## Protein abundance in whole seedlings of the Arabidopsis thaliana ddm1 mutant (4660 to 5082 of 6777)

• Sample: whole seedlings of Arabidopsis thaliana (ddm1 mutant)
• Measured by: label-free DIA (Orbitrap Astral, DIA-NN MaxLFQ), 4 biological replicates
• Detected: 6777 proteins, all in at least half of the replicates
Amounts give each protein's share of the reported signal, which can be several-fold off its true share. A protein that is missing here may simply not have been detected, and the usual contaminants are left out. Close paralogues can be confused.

rank,gene,description,share (ppm),found_in
4660,HUA1,Zinc finger CCCH domain-containing protein 37,4.6,4/4
4661,COG3,Conserved oligomeric Golgi complex subunit 3,4.6,4/4
4662,At2g23370,Cyclin delta-3,4.6,4/4
4663,At1g02370,"Pentatricopeptide repeat-containing protein At1g02370, mitochondrial",4.6,4/4
4664,At1g12830,F13K23.8 protein,4.6,4/4
4665,MZF18.6,Pentatricopeptide repeat (PPR) superfamily protein,4.6,3/4
4666,DAAR2,Phenazine biosynthesis PhzC/PhzF protein,4.6,4/4
4667,UBP1A,Oligouridylate-binding protein 1A,4.6,4/4
4668,At4g27595,"WEB family protein At4g27595, chloroplastic",4.6,2/4
4669,MAF19.16,At5g61220,4.6,4/4
4670,TPS27/TPS23,"1,8-cineole synthase 1, chloroplastic",4.6,4/4
4671,DRP3B,Dynamin-related protein 3B,4.6,4/4
4672,OST3B,Probable dolichyl-diphosphooligosaccharide--protein glycosyltransferase subunit 3B,4.6,4/4
4673,At4g21110,AT4g21110/F7J7_50,4.6,3/4
4674,T6D9_70,Hydrolase family protein / HAD-superfamily protein,4.6,4/4
4675,LSG1-2,GTPase LSG1-2,4.6,3/4
4676,At5g04440,At5g04440,4.6,4/4
4677,PVA41,Vesicle-associated protein 4-1,4.6,4/4
4678,RABA1B,Ras-related protein RABA1b,4.6,3/4
4679,CKA2,Casein kinase II subunit alpha-2,4.6,3/4
4680,At4g33540,Metallo-beta-lactamase family protein,4.6,4/4
4681,F7A7.17,Light-inducible protein ATLS1,4.6,4/4
4682,CSU1,E3 ubiquitin-protein ligase CSU1,4.6,3/4
4683,AXR1,NEDD8-activating enzyme E1 regulatory subunit AXR1,4.6,4/4
4684,TDX,TPR repeat-containing thioredoxin TDX,4.6,4/4
4685,TAF12,Transcription initiation factor TFIID subunit 12,4.6,4/4
4686,At1g78040,"Allergen, putative",4.6,3/4
4687,GSTU24,Glutathione S-transferase U24,4.5,4/4
4688,At1g72340,Translation initiation factor eIF2B subunit alpha,4.5,4/4
4689,SMG7,Nonsense-mediated mRNA decay factor SMG7,4.5,4/4
4690,GCP2,Glycoprotease 2,4.5,4/4
4691,FTSH9,"ATP-dependent zinc metalloprotease FTSH 9, chloroplastic",4.5,4/4
4692,UGT73B4,UDP-glycosyltransferase 73B4,4.5,4/4
4693,TCP22,Transcription factor TCP22,4.5,4/4
4694,At3g18940,Proteasome assembly chaperone 2,4.5,4/4
4695,MYH9.9,"Splicing factor, CC1-like protein",4.5,4/4
4696,BCB,Blue copper protein,4.5,4/4
4697,HEN2,DExH-box ATP-dependent RNA helicase DExH10,4.5,3/4
4698,SRP19,Signal recognition particle 19 kDa protein,4.5,3/4
4699,LHCB4.3,"Chlorophyll a-b binding protein CP29.3, chloroplastic",4.5,4/4
4700,CuAOgamma1,Amine oxidase [copper-containing] gamma 1,4.5,4/4
4701,RABA1C,Ras-related protein RABA1c,4.5,4/4
4702,At5g52280,At5g52280,4.5,3/4
4703,PFD1,Prefoldin subunit 1,4.5,4/4
4704,HIR1,Hypersensitive-induced response protein 1,4.5,4/4
4705,PUX9,Plant UBX domain-containing protein 9,4.5,4/4
4706,ATTI2,Defensin-like protein 193,4.5,4/4
4707,At4g22300,Probable carboxylesterase SOBER1-like,4.4,3/4
4708,At4g31480,Coatomer subunit beta-1,4.4,4/4
4709,MNS1,"Mannosyl-oligosaccharide 1,2-alpha-mannosidase MNS1",4.4,4/4
4710,At1g04970,Putative BPI/LBP family protein At1g04970,4.4,4/4
4711,VAMP713,Vesicle-associated membrane protein 713,4.4,4/4
4712,NF-YB11,DNA polymerase II subunit B4,4.4,4/4
4713,At1g01440,At1g01440,4.4,4/4
4714,At1g33490,E3 ubiquitin-protein ligase,4.4,4/4
4715,MADA4,At2g30530/T6B20.12,4.4,4/4
4716,IWS1,Protein IWS1 homolog 1,4.4,4/4
4717,FKBP16-1,"Peptidyl-prolyl cis-trans isomerase FKBP16-1, chloroplastic",4.4,4/4
4718,FATA2,"Oleoyl-acyl carrier protein thioesterase 2, chloroplastic",4.4,4/4
4719,At2g31490,At2g31490,4.4,2/4
4720,At5g05200,"Uncharacterized aarF domain-containing protein kinase At5g05200, chloroplastic",4.4,4/4
4721,UGT73B2,UDP-glucosyl transferase 73B2,4.4,4/4
4722,RTM2,Protein RESTRICTED TEV MOVEMENT 2,4.4,2/4
4723,YIP4B,Protein YIP4b,4.4,4/4
4724,BOP1,Ribosome biogenesis protein BOP1 homolog,4.4,4/4
4725,At4g35785,At4g35785,4.4,4/4
4726,IQD14,Protein IQ-DOMAIN 14,4.4,3/4
4727,NUP43,Nuclear pore complex protein NUP43,4.4,4/4
4728,At1g26761,Arabinanase/levansucrase/invertase,4.4,4/4
4729,At1g55450,S-adenosyl-L-methionine-dependent methyltransferases superfamily protein,4.4,4/4
4730,ATSYF2,Pre-mRNA-splicing factor SYF2,4.4,3/4
4731,At1g28600,GDSL esterase/lipase At1g28600,4.4,4/4
4732,THA2,Probable low-specificity L-threonine aldolase 2,4.4,4/4
4733,TPR8,Tetratricopeptide repeat (TPR)-like superfamily protein,4.4,4/4
4734,DL3800W,OBP33pep like protein,4.3,4/4
4735,At1g29030,Apoptosis inhibitory protein 5 (API5),4.3,3/4
4736,FHA2,FHA domain-containing protein FHA2,4.3,3/4
4737,At2g34930,Disease resistance family protein / LRR family protein,4.3,4/4
4738,DGP3,"DAR GTPase 3, chloroplastic",4.3,2/4
4739,AXR4,Protein AUXIN RESPONSE 4,4.3,3/4
4740,VPS35A,Vacuolar protein sorting-associated protein 35A,4.3,4/4
4741,TIP41L,TIP41-like protein,4.3,4/4
4742,GSTU8,Glutathione S-transferase U8,4.3,3/4
4743,MAGL1,Alpha/beta-Hydrolases superfamily protein,4.3,3/4
4744,FYPP1,Phytochrome-associated serine/threonine-protein phosphatase 1,4.3,3/4
4745,NPSN12,Novel plant SNARE 12,4.3,4/4
4746,HIPP34,Heavy metal-associated isoprenylated plant protein 34,4.3,3/4
4747,GSTT1,Glutathione S-transferase T1,4.3,2/4
4748,At2g12400,Plasma membrane fusion protein,4.3,4/4
4749,At1g27020,2-oxoadipate dioxygenase/decarboxylase,4.3,4/4
4750,At1g23750,"Nucleic acid-binding, OB-fold-like protein",4.3,2/4
4751,At3g62010,Metal ion-binding protein,4.3,4/4
4752,RPN9A,26S proteasome non-ATPase regulatory subunit 13 homolog A,4.3,4/4
4753,TFIIS,Transcription elongation factor TFIIS,4.3,4/4
4754,FLXL3,Protein FLX-like 3,4.3,4/4
4755,UBP24,Ubiquitin carboxyl-terminal hydrolase 24,4.3,4/4
4756,DGK7,Diacylglycerol kinase 7,4.3,4/4
4757,At3g22980,Elongation factor-like 1,4.3,4/4
4758,SR30,Serine/arginine-rich splicing factor SR30,4.3,4/4
4759,CWC16B,Splicing factor YJU2,4.3,4/4
4760,UGT72B2,UDP-glycosyltransferase 72B2,4.3,4/4
4761,PFD5,Prefoldin subunit 5,4.2,4/4
4762,PRMT3,Probable protein arginine N-methyltransferase 3,4.2,4/4
4763,TGD1,"Protein TRIGALACTOSYLDIACYLGLYCEROL 1, chloroplastic",4.2,4/4
4764,At2g01755,Uncharacterized protein At2g01755,4.2,4/4
4765,ACBP2,Acyl-CoA-binding domain-containing protein 2,4.2,4/4
4766,MAH20.14,Calcium-binding EF hand family protein,4.2,4/4
4767,PUB1,Probable ubiquitin conjugation factor E4,4.2,4/4
4768,XCP1,Cysteine protease XCP1,4.2,4/4
4769,At4g32930,Uncharacterized protein,4.2,4/4
4770,OMTF3,S-adenosyl-L-methionine-dependent methyltransferases superfamily protein,4.2,3/4
4771,At5g08420,KRR1 small subunit processome component,4.2,4/4
4772,CPK4,Calcium-dependent protein kinase 4,4.2,4/4
4773,AT1TE60180__longsense__AT1TE60180.10:265,,4.2,4/4
4774,GGH1,Gamma-glutamyl hydrolase 1,4.2,3/4
4775,At5g62930,GDSL esterase/lipase At5g62930,4.2,4/4
4776,At5g24760,Alcohol dehydrogenase-like 6,4.2,4/4
4777,RABG3E,Ras-related protein RABG3e,4.2,4/4
4778,SYP51,Syntaxin-51,4.2,4/4
4779,MHJ24.7,At5g64090,4.2,4/4
4780,At2g03420,Uncharacterized protein At2g03420,4.2,2/4
4781,T1B9.10,At3g07230,4.2,2/4
4782,At2g17695,UPF0548 protein At2g17695,4.2,3/4
4783,RPI4,"Probable ribose-5-phosphate isomerase 4, chloroplastic",4.1,4/4
4784,At5g66290,BLOC-1-related complex subunit 5,4.1,4/4
4785,KCS9,3-ketoacyl-CoA synthase 9,4.1,4/4
4786,GSTU18,Glutathione S-transferase U18,4.1,3/4
4787,MWD9.11,AT5g22320/MWD9_11,4.1,3/4
4788,PMP,AT3g24160/MUJ8_16,4.1,4/4
4789,At3g46220,E3 UFM1-protein ligase 1 homolog,4.1,4/4
4790,GSTU7,Glutathione S-transferase U7,4.1,4/4
4791,SETH3,Probable arabinose 5-phosphate isomerase,4.1,3/4
4792,HDA19,Histone deacetylase 19,4.1,4/4
4793,HIPP07,Heavy metal-associated isoprenylated plant protein 7,4.1,3/4
4794,RPS19,Small ribosomal subunit protein uS19m,4.1,3/4
4795,MOB1B/MOB1A,MOB kinase activator-like 1B,4.1,2/4
4796,At4g22360,SWIB complex BAF60b domain-containing protein,4.1,4/4
4797,At1g32160,At1g32160/F3C3_6,4.1,4/4
4798,CSN6A,COP9 signalosome complex subunit 6a,4.1,3/4
4799,At4g30220,Probable small nuclear ribonucleoprotein F,4.1,4/4
4800,MAS2,AT4g02720/T10P11_1,4,3/4
4801,At2g44200,At2g44200/F6E13.34,4,3/4
4802,XTH22,Xyloglucan endotransglucosylase/hydrolase protein 22,4,4/4
4803,LARP1C,La-related protein 1C,4,4/4
4804,PATROL1,Protein unc-13 homolog,4,4/4
4805,PUX13,Plant UBX domain-containing protein 13,4,4/4
4806,ECAP,Uncharacterized protein,4,4/4
4807,At2g46540,At2g46540/F11C10.23,4,4/4
4808,PROS,Uncharacterized protein At4g24370,4,4/4
4809,DJ1F,DJ-1 protein homolog F,4,2/4
4810,U2AF35B,Splicing factor U2af small subunit B,4,3/4
4811,IOS1,LRR receptor-like serine/threonine-protein kinase IOS1,4,4/4
4812,At3g22220,HAT transposon superfamily,4,3/4
4813,RPS16-2,Small ribosomal subunit protein bS16m/bS16c,4,4/4
4814,T9C5.90,Uncharacterized protein T9C5.90,4,4/4
4815,ABCC1,ABC transporter C family member 1,4,4/4
4816,At5g10050,At5g10050,4,4/4
4817,STA1,Protein STABILIZED1,4,4/4
4818,PEX7,Peroxisome biogenesis protein 7,4,4/4
4819,ASN3,Asparagine synthetase [glutamine-hydrolyzing] 3,4,4/4
4820,At1g65220,ARM repeat superfamily protein,4,4/4
4821,COG2,Conserved oligomeric Golgi complex subunit 2,4,3/4
4822,VSR3,Vacuolar-sorting receptor 3,4,4/4
4823,SDR,Tropinone reductase homolog At2g29360,4,4/4
4824,THO3,THO complex subunit 3,4,4/4
4825,APY2,Apyrase 2,4,4/4
4826,APUM2,Pumilio homolog 2,4,4/4
4827,SRP14,Signal recognition particle 14 kDa protein,4,3/4
4828,CYP83A1,Cytochrome P450 83A1,3.9,3/4
4829,AHL13,AT-hook motif nuclear-localized protein 13,3.9,4/4
4830,UGT71C5,UDP-glycosyltransferase 71C5,3.9,4/4
4831,At3g23300,Probable methyltransferase PMT1,3.9,4/4
4832,CCR4-3,Carbon catabolite repressor protein 4 homolog 3,3.9,4/4
4833,At5g38890,At5g38890,3.9,4/4
4834,RPS15AE,Small ribosomal subunit protein uS8my,3.9,2/4
4835,RDM16,Protein RDM16,3.9,4/4
4836,RLP54,Receptor-like protein 54,3.9,4/4
4837,At3g08680,Probable inactive receptor kinase At3g08680,3.9,4/4
4838,At5g65960,GTP binding protein,3.9,4/4
4839,CRR9,At4g21445,3.9,3/4
4840,FLS5,Probable flavonol synthase 5,3.9,3/4
4841,At5g14170,SWI/SNF complex component SNF12 homolog,3.8,4/4
4842,XDH1,Xanthine dehydrogenase 1,3.8,4/4
4843,At3g10840,Alpha/beta-Hydrolases superfamily protein,3.8,4/4
4844,IPK2b,Inositol polyphosphate multikinase beta,3.8,3/4
4845,XTH17,Probable xyloglucan endotransglucosylase/hydrolase protein 17,3.8,4/4
4846,PUR3,"Phosphoribosylglycinamide formyltransferase, chloroplastic",3.8,4/4
4847,MQN23.20,Transmembrane protein,3.8,4/4
4848,ABCC14,ABC transporter C family member 14,3.8,4/4
4849,SDHAF2,"Succinate dehydrogenase assembly factor 2, mitochondrial",3.8,3/4
4850,SSL8,Protein STRICTOSIDINE SYNTHASE-LIKE 8,3.8,4/4
4851,KU80,ATP-dependent DNA helicase 2 subunit KU80,3.8,4/4
4852,NUP58,Nuclear pore complex protein NUP58,3.8,4/4
4853,AOC3,"Allene oxide cyclase 3, chloroplastic",3.8,4/4
4854,ZR3,Zim17-type zinc finger protein,3.8,4/4
4855,HIPP06,Heavy metal-associated isoprenylated plant protein 6,3.8,3/4
4856,CB5-A,Cytochrome b5 isoform A,3.8,4/4
4857,SMC1,Structural maintenance of chromosomes protein 1,3.7,4/4
4858,RABF2A,Ras-related protein RABF2a,3.7,4/4
4859,At4g38370,Phosphoglycerate mutase family protein,3.7,4/4
4860,At5g30490,At5g30145,3.7,4/4
4861,PER66,Peroxidase 66,3.7,4/4
4862,SP1L3,Protein SPIRAL1-like 3,3.7,3/4
4863,FZL,"Probable transmembrane GTPase FZO-like, chloroplastic",3.7,4/4
4864,MKD15.6,C5orf35,3.7,4/4
4865,At1g29320,Transducin/WD40 repeat-like superfamily protein,3.7,4/4
4866,UMK2,Probable UMP-CMP kinase 2,3.7,4/4
4867,VHA-F,V-type proton ATPase subunit F,3.7,2/4
4868,DEK1,DEK domain-containing chromatin-associated protein 1,3.7,4/4
4869,PME2,Pectinesterase 2,3.7,3/4
4870,SAMTL,Mitochondrial substrate carrier family protein,3.7,4/4
4871,TRX9,Thioredoxin H9,3.7,4/4
4872,At4g01700,At4g01700,3.7,4/4
4873,At5g11330,At5g11330,3.7,4/4
4874,At1g78140,"Uncharacterized methyltransferase At1g78140, chloroplastic",3.7,4/4
4875,ATP23,Mitochondrial inner membrane protease ATP23,3.7,3/4
4876,At1g76200,NADH dehydrogenase [ubiquinone] 1 beta subcomplex subunit 2,3.7,4/4
4877,At1g07310,Calcium-dependent lipid-binding (CaLB domain) family protein,3.7,4/4
4878,FIM5,Fimbrin-5,3.7,4/4
4879,HGL1,Alpha glucosidase-like protein,3.7,4/4
4880,CML10,Calmodulin-like protein 10,3.7,2/4
4881,T20N10_10,Ribosomal protein L1p/L10e family,3.7,4/4
4882,MJJ3.11,At5g05710,3.7,4/4
4883,At5g23535,50S ribosomal protein L24,3.7,3/4
4884,NF-YC11,At3g12480/MQC3.32,3.6,4/4
4885,T17J13.200,RING-type E3 ubiquitin transferase,3.6,4/4
4886,MMG4.12,Eukaryotic aspartyl protease family protein,3.6,4/4
4887,PNSB5,"Photosynthetic NDH subunit of subcomplex B 5, chloroplastic",3.6,3/4
4888,At1g62850,Class I peptide chain release factor,3.6,3/4
4889,APUM24,Pumilio homolog 24,3.6,4/4
4890,VPS45,Vacuolar protein sorting-associated protein 45 homolog,3.6,4/4
4891,RABA5C,Ras-related protein RABA5c,3.6,3/4
4892,RPA2B,Replication protein A 32 kDa subunit B,3.6,3/4
4893,GET3D,"ATPase GET3D, chloroplastic",3.6,4/4
4894,ND1,NADH-ubiquinone oxidoreductase chain 1,3.6,4/4
4895,NDP1,At5g02130,3.6,4/4
4896,ISA2,"Isoamylase 2, chloroplastic",3.6,4/4
4897,GATC,"Glutamyl-tRNA(Gln) amidotransferase subunit C, chloroplastic/mitochondrial",3.6,4/4
4898,LSD1,Protein LSD1,3.6,3/4
4899,SBT4.14,Subtilisin-like protease SBT4.14,3.6,4/4
4900,At1g66530,"Arginine--tRNA ligase, cytoplasmic",3.6,4/4
4901,ZHD4,Zinc-finger homeodomain protein 4,3.6,3/4
4902,SIZ1,E3 SUMO-protein ligase SIZ1,3.6,4/4
4903,SEH1,Protein SEH1,3.6,4/4
4904,EMB1441,Gb|AAF56406.1,3.6,4/4
4905,PVA13,Vesicle-associated protein 1-3,3.6,4/4
4906,At2g47710,Adenine nucleotide alpha hydrolases-like superfamily protein,3.6,3/4
4907,At4g26220,Probable caffeoyl-CoA O-methyltransferase At4g26220,3.6,4/4
4908,SKS15,Pectinesterase like protein,3.6,4/4
4909,At3g27390,Uncharacterized membrane protein At3g27390,3.6,4/4
4910,At5g13360,Auxin-responsive GH3 family protein,3.6,4/4
4911,At3g51950,Zinc finger CCCH domain-containing protein 46,3.6,4/4
4912,GK3,"Guanylate kinase 3, chloroplastic",3.6,4/4
4913,PVA43,Vesicle-associated protein 4-3,3.6,4/4
4914,IMPA6,Importin subunit alpha-6,3.6,4/4
4915,T2E22.37,Large ribosomal subunit protein uL10c,3.6,4/4
4916,At3g23530,AT3g23510/MEE5_5,3.6,4/4
4917,UGT72B3,UDP-glycosyltransferase 72B3,3.5,4/4
4918,EULS3,Ricin B-like lectin EULS3,3.5,4/4
4919,At5g52190,At5g52190,3.5,4/4
4920,At1g70190,F20P5.9 protein,3.5,4/4
4921,TOC132,"Translocase of chloroplast 132, chloroplastic",3.5,4/4
4922,At3g55605,At3g55605,3.5,4/4
4923,THA1,Low-specificity L-threonine aldolase 1,3.5,4/4
4924,LUG,Transcriptional corepressor LEUNIG,3.5,4/4
4925,PER49,Peroxidase 49,3.5,3/4
4926,PTI12,PTI1-like tyrosine-protein kinase 2,3.5,4/4
4927,AHA3,"ATPase 3, plasma membrane-type",3.5,4/4
4928,MEF14,Phosphoglycerate mutase family protein,3.5,4/4
4929,NKS1,Ubiquitin-associated protein (DUF1068),3.5,3/4
4930,ECT1,YTH domain-containing protein ECT1,3.5,3/4
4931,ATFDB2,F-box protein (DUF295),3.5,4/4
4932,BPL2,RNA-binding (RRM/RBD/RNP motifs) family protein,3.5,4/4
4933,At3g53390,Transducin/WD40 repeat-like superfamily protein,3.5,4/4
4934,At4g30900,DNAse I-like superfamily protein,3.5,2/4
4935,PAT07,Probable protein S-acyltransferase 7,3.5,4/4
4936,GRIP,Protein GRIP,3.5,4/4
4937,ABCG34,ABC transporter G family member 34,3.5,4/4
4938,At1g56145,non-specific serine/threonine protein kinase,3.5,4/4
4939,At4g37020,AT4g37020,3.4,4/4
4940,SCPL51,Serine carboxypeptidase-like 51,3.4,4/4
4941,ML5,Protein MEI2-like 5,3.4,4/4
4942,MHF15.12,Ribosome biogenesis protein NSA2 homolog,3.4,4/4
4943,STN8,"Serine/threonine-protein kinase STN8, chloroplastic",3.4,4/4
4944,CBSCBSPB5/CBSCBSPB4,CBS domain-containing protein CBSCBSPB5,3.4,4/4
4945,ENODL9,Early nodulin-like protein 9,3.4,4/4
4946,DTX46,"Protein DETOXIFICATION 46, chloroplastic",3.4,4/4
4947,SUC2,Sucrose transport protein SUC2,3.4,4/4
4948,MIF21.13,Rrp15p protein,3.4,3/4
4949,VPS9A,Vacuolar protein sorting-associated protein 9A,3.4,4/4
4950,DL4195C,2-oxoglutarate (2OG) and Fe(II)-dependent oxygenase superfamily protein,3.4,4/4
4951,ndhF,"NAD(P)H-quinone oxidoreductase subunit 5, chloroplastic",3.4,4/4
4952,At5g64030,Probable methyltransferase PMT26,3.4,4/4
4953,T19K24.16,At5g44730,3.4,3/4
4954,OTU4,OVARIAN TUMOR DOMAIN-containing deubiquitinating enzyme 4,3.4,4/4
4955,SHOU4,,3.4,4/4
4956,LWD1,WD repeat-containing protein LWD1,3.4,4/4
4957,VPS32.2,Vacuolar protein sorting-associated protein 32 homolog 2,3.4,4/4
4958,THAL,Protein THALLO,3.4,3/4
4959,IPK,Isopentenyl phosphate kinase,3.4,4/4
4960,AT3TE51460.A__longsense__AT3TE51460.A.1:,,3.4,4/4
4961,At1g43690,At1g43690/F2J6_4,3.4,4/4
4962,GAUT9,Probable galacturonosyltransferase 9,3.4,4/4
4963,At4g01000,At4g01000,3.4,3/4
4964,MCM5,DNA replication licensing factor MCM5,3.4,4/4
4965,PRA1B2,PRA1 family protein B2,3.4,4/4
4966,CERK1,Chitin elicitor receptor kinase 1,3.4,4/4
4967,LCKB2,"Sphingoid long-chain bases kinase 2, mitochondrial",3.4,4/4
4968,At1g13190,F3F19.21 protein,3.4,4/4
4969,At4g31830,At4g31830,3.4,4/4
4970,NEDD1,Protein NEDD1,3.4,4/4
4971,CHR11,ISWI chromatin-remodeling complex ATPase CHR11,3.4,4/4
4972,FIS1A,Mitochondrial fission 1 protein A,3.3,3/4
4973,PDIL5-4,Protein disulfide-isomerase 5-4,3.3,4/4
4974,KIN7K,"Kinesin-like protein KIN-7K, chloroplastic",3.3,4/4
4975,PAE5,Pectin acetylesterase 5,3.3,4/4
4976,IRX10L,"Probable beta-1,4-xylosyltransferase IRX10L",3.3,4/4
4977,VIP2,Probable NOT transcription complex subunit VIP2,3.3,4/4
4978,BHLH128,Transcription factor bHLH128,3.3,4/4
4979,AT4TE25050.A__longsense__AT4TE25050.A.1:,,3.3,4/4
4980,At1g60730,Probable aldo-keto reductase 5,3.3,4/4
4981,At2g44730,Alcohol dehydrogenase transcription factor Myb/SANT-like family protein,3.3,4/4
4982,MCM6,DNA replication licensing factor MCM6,3.3,4/4
4983,CHY1,3-hydroxyisobutyryl-CoA hydrolase 1,3.3,4/4
4984,AAE17,"Probable acyl-activating enzyme 17, peroxisomal",3.3,4/4
4985,MCK7.7,Calcineurin-like metallo-phosphoesterase superfamily protein,3.3,4/4
4986,SWAP1,SUPPRESSOR-OF-WHITE-APRICOT/SURP RNA-binding domain containing protein 1,3.3,4/4
4987,VTE6,"Protein VTE6, chloroplastic",3.3,4/4
4988,SARD4,Protein SAR DEFICIENT 4,3.3,4/4
4989,MRF2,MA3 DOMAIN-CONTAINING TRANSLATION REGULATORY FACTOR 2,3.2,4/4
4990,CPSF73-I,Cleavage and polyadenylation specificity factor subunit 3-I,3.2,3/4
4991,CAR10,Protein C2-DOMAIN ABA-RELATED 10,3.2,4/4
4992,MED26C,Probable mediator of RNA polymerase II transcription subunit 26c,3.2,3/4
4993,At3g07640,At3g07640,3.2,3/4
4994,At5g10770,Aspartyl protease family protein At5g10770,3.2,4/4
4995,CIPK9,CBL-interacting serine/threonine-protein kinase 9,3.2,3/4
4996,UXS4,UDP-glucuronic acid decarboxylase 4,3.2,4/4
4997,PARCL,Filaggrin-like protein,3.2,3/4
4998,At1g72230,At1g72230/T9N14_17,3.2,4/4
4999,CDKC-2,Cyclin-dependent kinase C-2,3.2,4/4
5000,PP2A1,Protein PHLOEM PROTEIN 2-LIKE A1,3.2,3/4
5001,P4H7,Probable prolyl 4-hydroxylase 7,3.2,4/4
5002,F18K10.11,F18K10.11 protein,3.2,2/4
5003,DABB1,Stress-response A/B barrel domain-containing protein DABB1,3.2,4/4
5004,At3g09250,Nuclear transport factor 2 (NTF2) family protein,3.1,3/4
5005,At1g10850,Leucine-rich repeat protein kinase family protein,3.1,4/4
5006,VIP5,Protein RTF1 homolog,3.1,3/4
5007,UBP8,Ubiquitin carboxyl-terminal hydrolase 8,3.1,4/4
5008,SCYL2B,SCY1-like protein 2 B,3.1,4/4
5009,RABA2C,Ras-related protein RABA2c,3.1,4/4
5010,MIA40,Mitochondrial intermembrane space import and assembly protein 40 homolog,3.1,4/4
5011,GSTU1,Glutathione S-transferase U1,3.1,4/4
5012,MXC9.8,At5g12120,3.1,4/4
5013,At1g09900,Pentatricopeptide repeat-containing protein At1g09900,3.1,4/4
5014,IAP1,Zinc finger (C3HC4-type RING finger) family protein,3.1,4/4
5015,KINUB,Kinesin-like protein KIN-UB,3.1,3/4
5016,EMB2750,"Pentatricopeptide repeat-containing protein At3g06430, chloroplastic",3.1,3/4
5017,At1g15200,Protein-protein interaction regulator family protein,3.1,3/4
5018,RH16,DEAD-box ATP-dependent RNA helicase 16,3.1,2/4
5019,CuAOgamma2,Amine oxidase [copper-containing] gamma 2,3.1,4/4
5020,ATG18A,Autophagy-related protein 18a,3,4/4
5021,NPF6.3,Protein NRT1/ PTR FAMILY 6.3,3,4/4
5022,At5g03700,PAN domain-containing protein At5g03700,3,4/4
5023,ERABP1,Auxin-binding protein 1,3,4/4
5024,AHL15,AT-hook motif nuclear-localized protein 15,3,4/4
5025,COQ3,"Ubiquinone biosynthesis O-methyltransferase, mitochondrial",3,4/4
5026,ASK3,Shaggy-related protein kinase gamma,3,4/4
5027,PPR336,Small ribosomal subunit protein mS86 (rPPR1),3,4/4
5028,EXPB3,Expansin-B3,3,2/4
5029,At3g62550,Adenine nucleotide alpha hydrolases-like superfamily protein,3,4/4
5030,RUBY,Aldehyde oxidase GLOX,3,4/4
5031,At4g36680,Small ribosomal subunit protein mL103 (rPPR7),3,4/4
5032,SUO,Protein SUO,3,4/4
5033,PATL6,Patellin-6,3,4/4
5034,At3g19810,"Large ribosomal RNA subunit accumulation protein YCED homolog 1, chloroplastic",3,4/4
5035,At5g12410,At5g12410,3,4/4
5036,ELC,Protein ELC,3,4/4
5037,MAPDA,N6-mAMP deaminase,3,4/4
5038,CYP23,Peptidyl-prolyl cis-trans isomerase CYP23,3,3/4
5039,RBM25,RNA-binding motif protein 25,3,4/4
5040,B'GAMMA,Serine/threonine protein phosphatase 2A 59 kDa regulatory subunit B' gamma isoform,3,4/4
5041,SNAT2,"GCN5-related N-acetyltransferase 1, chloroplastic",3,4/4
5042,At1g78860,EP1-like glycoprotein 4,3,4/4
5043,At2g36480,Pre-mRNA cleavage complex 2 Pcf11-like protein,3,3/4
5044,NPSN11,Novel plant SNARE 11,3,4/4
5045,At1g77480,Aspartic proteinase Asp1,3,4/4
5046,RABF2B,Ras-related protein RABF2b,3,3/4
5047,ECT6,YTH domain-containing family protein,3,4/4
5048,At4g27720,Molybdate-anion transporter,2.9,4/4
5049,NAGLU,Alpha-N-acetylglucosaminidase,2.9,4/4
5050,BSK8,Serine/threonine-protein kinase BSK8,2.9,4/4
5051,CYP71B2,Cytochrome P450 71B2,2.9,4/4
5052,RH10,DEAD-box ATP-dependent RNA helicase 10,2.9,4/4
5053,At5g01800,Pulmonary surfactant-associated protein B,2.9,3/4
5054,VOZ2,Transcription factor VOZ2,2.9,4/4
5055,NAC052,NAC domain containing protein 52,2.9,4/4
5056,MSRA5,Peptide methionine sulfoxide reductase A5,2.9,4/4
5057,At1g27190,Probable inactive receptor kinase At1g27190,2.9,4/4
5058,ITPK4,"Inositol 1,3,4-trisphosphate 5/6-kinase 4",2.9,4/4
5059,RABE1A,Ras-related protein RABE1a,2.9,4/4
5060,At1g44920,T12C22.21 protein,2.9,4/4
5061,PRP4,Proline-rich protein 4,2.9,3/4
5062,At1g49730,Probable receptor-like protein kinase At1g49730,2.9,4/4
5063,PER64,Peroxidase 64,2.9,4/4
5064,PAC,"Protein PALE CRESS, chloroplastic",2.9,4/4
5065,RPS9C,Small ribosomal subunit protein uS4y,2.9,4/4
5066,CPSF30,30-kDa cleavage and polyadenylation specificity factor 30,2.9,4/4
5067,ABCB27,ABC transporter B family member 27,2.9,3/4
5068,At3g05280,Protein YIP,2.9,4/4
5069,VTE4,"Tocopherol O-methyltransferase, chloroplastic",2.9,4/4
5070,REP,Rab escort protein 1,2.9,4/4
5071,At1g10490,RNA cytidine acetyltransferase 1,2.9,3/4
5072,F11F8_15,FAD/NAD(P)-binding oxidoreductase family protein,2.9,4/4
5073,MBB18.19,Translation initiation factor eIF2B subunit delta,2.8,4/4
5074,HERK1,Receptor-like protein kinase HERK 1,2.8,4/4
5075,PHT4;4,"Ascorbate transporter, chloroplastic",2.8,4/4
5076,EDA7,AT3g56990/F24I3_70,2.8,3/4
5077,At4g06599,Ubiquitin-like domain-containing CTD phosphatase,2.8,2/4
5078,At5g07910,Leucine-rich repeat (LRR) family protein,2.8,4/4
5079,At2g15270,Expressed protein,2.8,3/4
5080,At1g03400,1-aminocyclopropane-1-carboxylate oxidase homolog 4,2.8,4/4
5081,VIP6,Protein CTR9 homolog,2.8,3/4
5082,ELP4,Elongator complex protein 4,2.8,4/4